## LPU83_0090 – Putative methyltransferase in Rhizobium favelukesii [W6RNF6]

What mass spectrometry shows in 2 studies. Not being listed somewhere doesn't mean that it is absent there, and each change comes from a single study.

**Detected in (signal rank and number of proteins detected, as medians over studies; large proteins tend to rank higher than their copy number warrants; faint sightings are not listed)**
* cultured cells  no. 800 of 3300 (1 study)

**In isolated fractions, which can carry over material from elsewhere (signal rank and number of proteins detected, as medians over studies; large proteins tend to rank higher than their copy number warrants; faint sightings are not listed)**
* cultured cells, cytosol  no. 330 of 1800 (1 study)
* cultured cells, membranes  no. 590 of 2800 (1 study)